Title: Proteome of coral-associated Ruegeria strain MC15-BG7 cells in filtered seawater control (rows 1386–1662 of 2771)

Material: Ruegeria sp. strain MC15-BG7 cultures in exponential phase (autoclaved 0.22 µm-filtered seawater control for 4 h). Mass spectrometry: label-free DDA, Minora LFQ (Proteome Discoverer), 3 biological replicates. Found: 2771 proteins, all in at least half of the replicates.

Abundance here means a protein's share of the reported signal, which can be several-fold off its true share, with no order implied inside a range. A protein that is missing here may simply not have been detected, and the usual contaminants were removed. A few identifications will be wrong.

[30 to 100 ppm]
* A5_00056 putative enoyl-CoA hydratase echA8
* A5_00063 L-threonine 3-dehydrogenase
* A5_00145 Nitrogen regulatory protein P-II 1
* A5_00264 Branched-chain-amino-acid aminotransferase
* A5_00359 Universal stress protein F
* A5_00366 hypothetical protein
* A5_00407 1,3-propanediol dehydrogenase
* A5_00491 hypothetical protein
* A5_00620 Flagellar M-ring protein
* A5_00777 hypothetical protein
* A5_00815 Ubiquinone hydroxylase UbiL
* A5_00886 Cytochrome c oxidase subunit 1 , bacteroid
* A5_00904 50S ribosomal protein L10
* A5_00959 Putative amino-acid ABC transporter-binding protein YhdW
* A5_00966 Acetylglutamate kinase
* A5_00967 putative GTP-binding protein EngB
* A5_01224 hypothetical protein
* A5_01279 Signal peptidase I
* A5_01306 Corrinoid adenosyltransferase
* A5_01426 Ribose import ATP-binding protein RbsA
* A5_01455 Cyclohexadienyl dehydrogenase
* A5_01477 hypothetical protein
* A5_01523 Ethylmalonyl-CoA/methylmalonyl-CoA epimerase
* A5_01545 Disulfide-bond oxidoreductase YghU
* A5_01565 Long-chain-fatty-acid--CoA ligase
* A5_01568 Glutathione import ATP-binding protein GsiA
* A5_01586 hypothetical protein
* A5_01638 Methylmalonyl-CoA mutase
* A5_01675 Histidine biosynthesis bifunctional protein HisB
* A5_01682 Pyruvate carboxylase
* A5_01857 Threonine--tRNA ligase
* A5_01911 Phosphoribosylamine--glycine ligase
* A5_01917 O-succinylhomoserine sulfhydrylase
* A5_01990 dTDP-3,4-didehydro-2,6-dideoxy-alpha-D-glucose 3-reductase
* A5_02006 4-hydroxyphenylpyruvate dioxygenase
* A5_02014 NAD-dependent dihydropyrimidine dehydrogenase subunit PreA
* A5_02018 Vitamin B12 import ATP-binding protein BtuD
* A5_02061 D-erythritol 1-phosphate dehydrogenase
* A5_02089 Shikimate kinase
* A5_02158 Hypoxanthine phosphoribosyltransferase
* A5_02245 Methionine synthase
* A5_02286 Acyl-[acyl-carrier-protein]--UDP-N-acetylglucosamine O-acyltransferase
* A5_02506 hypothetical protein
* A5_02611 Tyrosine--tRNA ligase
* A5_02627 hypothetical protein
* A5_02635 Segregation and condensation protein B
* A5_02737 Acyl carrier protein
* A5_02825 Riboflavin biosynthesis protein RibBA
* A5_03018 putative protein YesE
* A5_03187 hypothetical protein
* A5_03196 NADH-quinone oxidoreductase chain 1
* A5_03198 hypothetical protein
* A5_03234 NAD(P) transhydrogenase subunit alpha
* A5_03244 Aminopeptidase N
* A5_03375 Formate--tetrahydrofolate ligase
* A5_03451 tRNA (guanine-N(7)-)-methyltransferase
* A5_03456 PhoH-like protein
* A5_03486 Periplasmic alpha-galactoside-binding protein
* A5_03564 hypothetical protein
* A5_03600 Dipeptidyl carboxypeptidase
* A5_03603 Coenzyme A biosynthesis bifunctional protein CoaBC
* A5_03610 Glutathione synthetase
* A5_03621 hypothetical protein
* A5_03663 Dihydrolipoyl dehydrogenase 3
* A5_03691 Beta-barrel assembly-enhancing protease
* A5_03758 hypothetical protein
* A5_03780 hypothetical protein
* A5_03953 hypothetical protein
* A5_04012 Phosphate-import ATP-binding protein PhnC
* A5_04255 Aconitate hydratase B
* B4_00151 hypothetical protein
* B4_00158 hypothetical protein
* B4_00240 hypothetical protein
* B4_00634 Histidinol-phosphate aminotransferase
* B4_00656 Low specificity L-threonine aldolase
* B4_00674 Small heat shock protein IbpA
* B4_00682 Thioredoxin reductase
* B4_00878 3,6-anhydro-alpha-L-galactose dehydrogenase
* B4_00897 Maltose/maltodextrin import ATP-binding protein MalK
* B4_00922 UDP-N-acetylglucosamine--peptide N-acetylglucosaminyltransferase GtfA subunit
* B4_00943 D-inositol-3-phosphate glycosyltransferase
* B4_00990 hypothetical protein
* B4_01085 Imidazole glycerol phosphate synthase subunit HisF
* B4_01119 UDP-N-acetylmuramate--L-alanine ligase
* B4_01134 50S ribosomal protein L15
* B4_01286 Aspartate/prephenate aminotransferase
* B4_01312 Poly(3-hydroxyalkanoate) polymerase subunit PhaC
* B4_01315 UDP-4-amino-4-deoxy-L-arabinose--oxoglutarate aminotransferase
* B4_01345 Peptidase T
* B4_01350 Aminopeptidase N
* B4_01364 hypothetical protein
* B4_01366 Oligopeptide transport system permease protein OppC
* B4_01405 Glutamine--fructose-6-phosphate aminotransferase [isomerizing]
* B4_01485 hypothetical protein
* B4_01577 hypothetical protein
* B4_01601 CRP-like cAMP-activated global transcriptional regulator
* B4_01634 hypothetical protein
* B4_01650 Carbamoyl-phosphate synthase small chain
* B4_01693 hypothetical protein
* B4_01699 N-carbamoyl-L-amino-acid hydrolase
* B4_01700 D-hydantoinase/dihydropyrimidinase
* B4_01720 Acetyl-coenzyme A synthetase
* B4_01755 hypothetical protein
* B4_01807 Homoserine O-acetyltransferase
* B4_01815 Glycine betaine methyltransferase
* B4_01885 Phosphopantetheine adenylyltransferase
* B4_01896 Glutaredoxin 4
* B4_01900 hypothetical protein
* B4_01906 N-acetyl-gamma-glutamyl-phosphate reductase
* B4_01911 Cytochrome c-type biogenesis protein CcmH
* B4_01987 30S ribosomal protein S9
* B4_01999 Quinone oxidoreductase 1
* B4_02011 Gamma-glutamyl phosphate reductase
* B4_02054 hypothetical protein
* B4_02059 UDP-3-O-acylglucosamine N-acyltransferase
* B4_02063 Cysteine desulfurase
* B4_02134 hypothetical protein
* B4_02156 Anthranilate synthase component 1
* B4_02159 Anthranilate phosphoribosyltransferase
* B4_02165 LexA repressor
* B4_02186 Glucose-6-phosphate isomerase
* B4_02267 Peptide chain release factor 3
* B4_02320 Nucleoside triphosphate pyrophosphohydrolase
* B4_02411 Monocarboxylate 2-oxoacid-binding periplasmic protein
* B4_02417 Acetolactate synthase isozyme 3 large subunit
* B4_02484 3-oxoacyl-[acyl-carrier-protein] synthase 2
* B4_02566 Transcriptional regulatory protein tctD
* B4_02576 hypothetical protein
* B4_02690 putative metallo-hydrolase
* B4_02732 putative GTPase
* B4_02757 Serine--glyoxylate aminotransferase
* B4_02901 3-phosphoshikimate 1-carboxyvinyltransferase
* B4_02966 Phosphate-import ATP-binding protein PhnC
* B4_02985 Nucleotide-binding protein
* B4_03047 Alpha-maltose-1-phosphate synthase
* B4_03093 3-(3-hydroxy-phenyl)propionate/3-hydroxycinnamic acid hydroxylase
* B4_03107 Pyruvate kinase
* B4_03183 hypothetical protein
* B4_03419 Acetylornithine/succinyldiaminopimelate aminotransferase
* B4_03514 3-alpha-hydroxycholanate dehydrogenase (NADP(+))
* B4_03958 Dipeptidyl carboxypeptidase
* B4_04002 Tetracenomycin-F1 monooxygenase
* B4_04042 Methionine aminopeptidase
* B4_04282 Periplasmic murein peptide-binding protein
* B4_04395 33 kDa chaperonin
* B4_04483 Periplasmic nitrate reductase
* B4_04564 4-hydroxy-tetrahydrodipicolinate synthase
* B4_04667 hypothetical protein
* B4_04695 Arabinose 5-phosphate isomerase KdsD
* B4_04717 Translation initiation factor IF-2
* B4_04775 hypothetical protein
* BG7_00002 Glutamate--tRNA ligase
* BG7_00014 Aspartate/prephenate aminotransferase
* BG7_00114 Transcriptional activator protein AnoR
* BG7_00119 2-hydroxychromene-2-carboxylate isomerase
* BG7_00202 hypothetical protein
* BG7_00232 Methionine synthase
* BG7_00293 DNA-binding transcriptional activator DecR
* BG7_00300 Translation initiation factor IF-3
* BG7_00309 Dihydroorotase
* BG7_00326 Homoserine O-acetyltransferase
* BG7_00345 Glutathione import ATP-binding protein GsiA
* BG7_00351 3-dehydroquinate synthase
* BG7_00361 Transcriptional regulatory protein CusR
* BG7_00417 hypothetical protein
* BG7_00483 hypothetical protein
* BG7_00510 Disulfide-bond oxidoreductase YfcG
* BG7_00536 hypothetical protein
* BG7_00542 Low-molecular weight cobalt-containing nitrile hydratase subunit alpha
* BG7_00543 Protein-export membrane protein SecG
* BG7_00591 V-type sodium ATPase catalytic subunit A
* BG7_00599 sn-glycerol-3-phosphate import ATP-binding protein UgpC
* BG7_00728 NADH-quinone oxidoreductase subunit M
* BG7_00733 NADH-quinone oxidoreductase subunit I
* BG7_00741 hypothetical protein
* BG7_00752 Acetyl-/propionyl-coenzyme A carboxylase alpha chain
* BG7_00762 Glutamine--fructose-6-phosphate aminotransferase [isomerizing]
* BG7_00794 Aspartyl/glutamyl-tRNA(Asn/Gln) amidotransferase subunit B
* BG7_00889 Methylmalonyl-CoA mutase
* BG7_00904 HTH-type transcriptional regulator BetI
* BG7_00967 Glutamate--isopropylamine ligase
* BG7_00969 NAD-dependent methanol dehydrogenase
* BG7_00975 4-methylaminobutanoate oxidase (formaldehyde-forming)
* BG7_00982 Phthiocerol synthesis polyketide synthase type I PpsC
* BG7_01098 Ornithine carbamoyltransferase
* BG7_01153 DNA topoisomerase 1
* BG7_01155 putative succinyl-CoA:3-ketoacid coenzyme A transferase subunit B
* BG7_01165 hypothetical protein
* BG7_01186 hypothetical protein
* BG7_01187 Holliday junction ATP-dependent DNA helicase RuvB
* BG7_01214 Glyoxylate/hydroxypyruvate reductase A
* BG7_01216 (S)-ureidoglycine aminohydrolase
* BG7_01244 N-(5'-phosphoribosyl)anthranilate isomerase
* BG7_01256 tRNA (guanine-N(7)-)-methyltransferase
* BG7_01290 hypothetical protein
* BG7_01328 hypothetical protein
* BG7_01330 Corrinoid adenosyltransferase
* BG7_01340 Adaptive-response sensory-kinase SasA
* BG7_01356 Signal peptidase I
* BG7_01375 Peptide deformylase 1
* BG7_01389 2-aminoadipate transaminase
* BG7_01402 HTH-type transcriptional regulator CysL
* BG7_01408 Signal recognition particle protein
* BG7_01411 hypothetical protein
* BG7_01448 L-Ala-D/L-Glu epimerase
* BG7_01449 hypothetical protein
* BG7_01521 ATP phosphoribosyltransferase regulatory subunit
* BG7_01541 Inositol 2-dehydrogenase/D-chiro-inositol 3-dehydrogenase
* BG7_01596 2-isopropylmalate synthase
* BG7_01623 hypothetical protein
* BG7_01664 2-oxoglutarate dehydrogenase E1 component
* BG7_01692 Octaprenyl diphosphate synthase
* BG7_01702 Molybdopterin-guanine dinucleotide biosynthesis adapter protein
* BG7_01728 Dihydroorotase
* BG7_01733 Quinone oxidoreductase 1
* BG7_01745 hypothetical protein
* BG7_01746 Phenylalanine--tRNA ligase beta subunit
* BG7_01750 Glutamate--cysteine ligase EgtA
* BG7_01766 hypothetical protein
* BG7_01794 hypothetical protein
* BG7_02060 Lipopolysaccharide export system protein LptA
* BG7_02069 hypothetical protein
* BG7_02089 hypothetical protein
* BG7_02099 Dihydroxy-acid dehydratase
* BG7_02124 Protein YeeZ
* BG7_02161 hypothetical protein
* BG7_02190 Shikimate dehydrogenase (NADP(+))
* BG7_02238 8-amino-3,8-dideoxy-manno-octulosonate cytidylyltransferase
* BG7_02239 3'(2'),5'-bisphosphate nucleotidase CysQ
* BG7_02318 6,7-dimethyl-8-ribityllumazine synthase 2
* BG7_02376 Penicillin-insensitive murein endopeptidase
* BG7_02422 Dicamba O-demethylase 1, ferredoxin reductase component
* BG7_02560 Metalloprotease PmbA
* BG7_02563 Short-chain-enoyl-CoA hydratase
* BG7_02597 Outer-membrane lipoprotein carrier protein
* BG7_02642 Holliday junction ATP-dependent DNA helicase RuvB
* BG7_02669 Transcription termination/antitermination protein NusG
* BG7_02709 50S ribosomal protein L16
* BG7_02724 hypothetical protein
* BG7_02742 Membrane protein insertase YidC
* BG7_02825 30S ribosomal protein S4
* BG7_02840 Hydroxyacylglutathione hydrolase GloB
* BG7_02927 hypothetical protein
* BG7_03016 hypothetical protein
* BG7_03081 UDP-N-acetylglucosamine 1-carboxyvinyltransferase
* BG7_03179 Serine hydroxymethyltransferase 2
* BG7_03197 Disulfide-bond oxidoreductase YfcG
* BG7_03223 Glucans biosynthesis protein G
* BG7_03230 Uroporphyrinogen-III C-methyltransferase
* BG7_03238 Precorrin-8X methylmutase
* BG7_03293 hypothetical protein
* BG7_03321 Putative cytokinin riboside 5'-monophosphate phosphoribohydrolase
* BG7_03347 3-oxoacyl-[acyl-carrier-protein] reductase FabG
* BG7_03352 Lipid A biosynthesis lauroyltransferase
* BG7_03422 N-acetylmuramoyl-L-alanine amidase AmiC
* BG7_03425 Peptide chain release factor RF2
* BG7_03471 3-oxoacyl-[acyl-carrier-protein] synthase 3
* BG7_03481 Tyrosine--tRNA ligase
* BG7_03493 Enolase
* BG7_03595 Thiamine-phosphate synthase
* BG7_03605 6-phosphogluconolactonase
* BG7_03697 hypothetical protein
* BG7_03788 putative cysteine desulfurase
* BG7_03812 4-hydroxy-tetrahydrodipicolinate synthase
* BG7_03822 hypothetical protein
* BG7_03826 hypothetical protein
* BG7_03882 hypothetical protein
* BG7_03930 Solute-binding protein
* BG7_03971 hypothetical protein
* BG7_04057 Glutathione transport system permease protein GsiC
* BG7_04069 HTH-type transcriptional regulator LutR
* BG7_04085 hypothetical protein
* BG7_04123 Fructokinase
* BG7_04162 putative soluble pyridine nucleotide transhydrogenase
* BG7_04230 dTDP-4-dehydrorhamnose 3,5-epimerase
* BG7_04320 hypothetical protein
* BG7_04429 hypothetical protein